## Igkv3-1 (Immunoglobulin kappa variable 3-1) in Mus musculus

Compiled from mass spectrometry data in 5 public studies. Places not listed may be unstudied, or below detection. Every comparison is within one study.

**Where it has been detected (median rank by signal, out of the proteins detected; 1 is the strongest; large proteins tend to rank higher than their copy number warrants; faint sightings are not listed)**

blood plasma; no. 450 of 930 (2 studies, 300 to 600)
blood serum; no. 390 of 660 (2 studies, 170 to 620)
synovial fluid; no. 830 of 2000 (1 study)

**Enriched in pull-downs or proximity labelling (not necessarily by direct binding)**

immunoprecipitates from wild-type E16.5 foetal testes of mice | anti-TPR IP vs control rabbit serum IP | 3.6× (n=3)